Complex lipids in fasting human plasma at baseline, usual physical activity arm (positive-ion LC-MS)

Blood was drawn after fasting from asymptomatic adults aged about 55 to 73 with a family history and genetic risk of Alzheimer's disease. All of them were in the control arm of an exercise trial and kept their usual activity levels. Plasma lipids in this baseline sample were extracted with methanol and profiled by reverse-phase LC-MS/MS in positive-ion mode.

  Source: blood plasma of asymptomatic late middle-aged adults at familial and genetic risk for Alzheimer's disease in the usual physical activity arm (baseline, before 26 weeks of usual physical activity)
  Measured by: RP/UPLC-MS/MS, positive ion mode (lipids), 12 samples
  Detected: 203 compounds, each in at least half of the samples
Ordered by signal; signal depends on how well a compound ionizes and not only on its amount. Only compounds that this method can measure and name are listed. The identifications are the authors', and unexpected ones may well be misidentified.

  PC 16:0/18:2
  PC 18:0/18:2 (tentative)
  PC 16:0/18:1
  PC 16:0/20:4
  PC 18:0/20:4
  LPC 16:0
  SM 18:1;O2/24:1 or SM 18:2;O2/24:0 (tentative)
  Cholesterol
  SM 34:1;O2
  PC 18:1/18:2 (tentative)
  SM 18:1;O2/22:0 (tentative)
  PC 16:0/22:6
  alpha-Tocopherol
  PC 18:0/18:1
  LPC 18:2
  LPC 18:0
  SM 18:1;O2/24:0
  SM 42:3;O2 (tentative)
  SM 18:1;O2/22:1 or SM 18:2;O2/22:0 or SM 16:1;O2/24:1 (tentative)
  SM 18:1;O2/23:0 (tentative)
  LPC 18:1
  SM 38:1;O2 (tentative)
  PC 18:2/18:2
  SM 41:2;O2 (tentative)
  SM 18:2;O2/16:0 or SM 18:1;O2/16:1 (tentative)
  SM 18:1;O2/14:0 or SM 16:1;O2/16:0 (tentative)
  Bilirubin
  SM 39:1;O2 (tentative)
  PC 18:0/22:6
  PC 18:2/20:4 (tentative)
  LPC 20:4 (tentative)
  PE P-18:0/20:4 (tentative)
  SM 33:1;O2 (tentative)
  SM 18:1;O2/18:0
  PC 16:0/20:3 (tentative)
  PE 18:0/20:4
  PC 16:1/18:2 (tentative)
  SM 18:0;O2/16:0 (tentative)
  DG 18:1_18:2
  PC 16:0/16:1 (tentative)
  PI 18:0/20:4
  PC 16:0_18:3 (tentative)
  PC P-16:0/18:2 (tentative)
  gamma-Tocopherol or beta-Tocopherol
  PC 16:0/16:0
  PE 18:0/18:2 (tentative)
  DG 18:1_18:1 (tentative)
  PC 16:0/18:3 (tentative)
  SM 35:1;O2
  SM 18:1;O2/18:1 or SM 18:2;O2/18:0
  LPC 16:1 (tentative)
  SM 37:1;O2 (tentative)
  PE P-18:0/18:2 (tentative)
  PC 18:1/22:6 (tentative)
  Retinol
  PC 16:0/18:0
  PC P-16:0/20:4 (tentative)
  PC 14:0/20:4 (tentative)
  PC P-16:0/18:1 (tentative)
  SM 38:2;O2 (tentative)
  PE P-16:0/20:4 (tentative)
  SM 36:0;O2 (tentative)
  Carotene diol
  CAR 10:0
  SM 18:0;O2/22:0 (tentative)
  DG 18:2_18:2 (tentative)
  HexCer 18:1;O2/24:1 (tentative)
  Bilirubin (tentative)
  PC P-16:0/16:0 (tentative)
  SM 18:2;O2/24:2 (tentative)
  SM 18:2;O2/23:1 (tentative)
  HexCer 18:1;O2/16:0
  CAR 18:1
  CAR 8:0
  Piperine
  SM 39:2;O2 (tentative)
  CAR 10:1
  PE 16:0/20:4 (tentative)
  LacCer 18:1;O2/16:0
  SM 40:3;O2 (tentative)
  LPE 18:2 (tentative)
  CAR 16:0
  PC 18:2/18:3 (tentative)
  DG 18:1_20:4 (tentative)
  DG 18:2_20:4 (tentative)
  DG 16:0_18:2 (tentative)
  PE 18:1/20:4 (tentative)
  SM 32:2;O2 (tentative)
  PC 14:0/16:0
  PI 18:0/18:2
  Cer 42:3;O2 (tentative)
  Cer 18:1;O2/16:0
  SM 38:0;O2 (tentative)
  LPE 20:4 (tentative)
  LPC P-16:0 (tentative)
  SM 43:1;O2 (tentative)
  DG 16:0_18:1 (tentative)
  LPE 18:0
  CAR 14:1 (tentative)
  CAR 12:0
  CAR 12:1
  CAR 18:2 (tentative)
  PE 16:0/18:1
  SM 18:2;O2/18:1 (tentative)
  Cer 18:2;O2/22:0 (tentative)
  Cer 38:1;O2 (tentative)
  PE 18:0/18:1
  PE 16:0/18:2
  LPC 18:3 (tentative)
  LPE 18:1
  PE 18:1/18:2 (tentative)
  PE 16:0/22:6 (tentative)
  DG 16:1_18:1 (tentative)
  SM 18:0;O2/14:0 (tentative)
  PE P-18:0/18:1
  beta-Cryptoxanthin
  PE P-16:0/18:1 (tentative)
  LacCer 18:1;O2/24:1 (tentative)
  PI 16:0/20:4 (tentative)
  CAR 18:0
  Cer 18:1;O2/18:0 (tentative)
  HexCer 18:2;O2/22:0 (tentative)
  SM 31:1;O2 (tentative)
  PE 18:0/22:6 (tentative)
  CAR 16:1 (tentative)
  PE P-16:0/18:2 (tentative)
  PC 16:1/18:3 (tentative)
  CAR 14:0
  DG 16:1_20:4 (tentative)
  DG 16:1_18:2 (tentative)
  CAR 26:0 (tentative)
  PS 18:0_18:1
  SM 33:2;O2 (tentative)
  DG 34:3 (tentative)
  Sphingosine 1-phosphate
  Cer 40:2;O2 (tentative)
  HexCer 18:1;O2/18:0
  DG 14:0_18:2 (tentative)
  DG 18:2_18:3 (tentative)
  CAR 24:0 (tentative)
  Linoleoylcholine (tentative)
  PC P-16:0/16:1 (tentative)
  Palmitoylcholine
  LacCer 18:1;O2/22:0 (tentative)
  DG 18:1_18:3 (tentative)
  HexCer 18:1;O2/24:1;OH (tentative)
  PI 16:0/18:1 (tentative)
  DG 18:0/20:4 (tentative)
  PI 18:0/18:1 (tentative)
  PI 16:0/18:2
  DG 16:0_20:4 (tentative)
  LPE P-18:0 (tentative)
  SM 38:3;O2 (tentative)
  CAR 26:1 (tentative)
  DG 18:2_22:6 (tentative)
  Arachidonoylcholine
  Cer 18:0;O2/16:0
  LPC 24:0
  DG 14:0_18:1 or DG 16:0_16:1 (tentative)
  Cholest-4-en-3-one
  Oleoylcholine
  CAR 18:3 (tentative)
  Cer 18:0;O2/18:0 (tentative)
  CAR 18:1;DC (tentative)
  Cer 18:2;O2/18:0 (tentative)
  CAR 18:0;DC (tentative)
  Stearoylcholine (tentative)
  DG 32:1 (tentative)
  CAR 20:4
  2-Aminooctanoic acid
  DG 16:0_18:3 (tentative)
  CAR 20:1 (tentative)
  CAR 20:3 (tentative)
  Campesterol
  Sphingosine
  Sphinganine 1-phosphate
  CAR 17:0 (tentative)
  Cer 17:1;O2/16:0 (tentative)
  HexCer 18:1;O2/23:1 or HexCer 17:1;O2/24:1 (tentative)
  CAR 20:2 (tentative)
  CAR 24:1 (tentative)
  LPE P-18:1 (tentative)
  beta-Sitosterol
  DG 16:0_22:6 (tentative)
  Heme
  CAR 18:1;OH
  Retinal
  Cer 35:1;O2 (tentative)
  Sphinganine
  PE 18:2_18:2 (tentative)
  Docosahexaenoylcholine
  Dihomo-linolenoylcholine
  Cer 18:2;O2/16:0 (tentative)
  Cer 32:1;O2 (tentative)
  CAR 22:0 (tentative)
  Sphingadienine
  CAR 20:0 (tentative)
  CAR 22:6 (tentative)
  LPC 26:0 (tentative)
  SPB 16:1;O2 (tentative)
  CAR 22:4 (tentative)
  CAR 22:5 (tentative)
  PE 16:0_16:0 (tentative)

The most prominent species are phosphatidylcholines and sphingomyelins, especially PC 16:0/18:2 and very-long-chain sphingomyelins, along with lysophosphatidylcholine 16:0 and cholesterol, all major lipoprotein constituents. Bilirubin and tocopherols are also picked up in this fraction.